## Danio rerio abhd12 (Lysophosphatidylserine lipase ABHD12) [Q08C93]

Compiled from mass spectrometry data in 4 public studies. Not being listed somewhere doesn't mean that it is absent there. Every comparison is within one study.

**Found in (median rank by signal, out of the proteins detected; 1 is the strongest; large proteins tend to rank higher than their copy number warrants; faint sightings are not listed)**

larval trunk  no. 3000 of 6800 (1 study)
embryo  no. 3400 of 7700 (1 study)
PAC2 cells  no. 3500 of 6400 (1 study)
larva  no. 4200 of 6000 (1 study)

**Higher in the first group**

day 14 (stationary phase) vs day 8 (exponential phase), in zebrafish PAC2 embryonic cell line cultured cells: 1.5x (n=4)
day 28 (late stationary phase) vs day 4 (early exponential phase), in zebrafish PAC2 embryonic cell line cultured cells: 2x (n=3)
day 18 (early stationary phase) vs day 7 (mid-exponential phase), in zebrafish PAC2 embryonic cell line cultured cells: 2x (n=3)